Tchh, Trichohyalin, Mus musculus [A0A0B4J1F9]

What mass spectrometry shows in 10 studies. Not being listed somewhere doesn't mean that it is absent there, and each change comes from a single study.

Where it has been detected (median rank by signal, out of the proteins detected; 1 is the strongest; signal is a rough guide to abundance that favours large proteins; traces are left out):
- back skin; rank 410 of 3600 (1 study)
- skin; rank 530 of 2700 (3 studies, 180 to 570)
- forepaw; rank 750 of 3500 (1 study)
- back skin dermis; rank 630 of 1900 (1 study)
- lacrimal gland; rank 720 of 1500 (1 study)
- ear dermis; rank 860 of 2000 (1 study)
- thymus; rank 2400 of 8000 (1 study)
- subcutaneous white adipose tissue; rank 3100 of 6100 (1 study)
- prefrontal cortex; rank 4400 of 6400 (1 study)

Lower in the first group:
- day 3 vs day 0 of reprogramming, CYLD-deficient — mouse embryonic fibroblasts and early iPSC colonies during reprogramming with Yamanaka factors — 1.8x (n=3)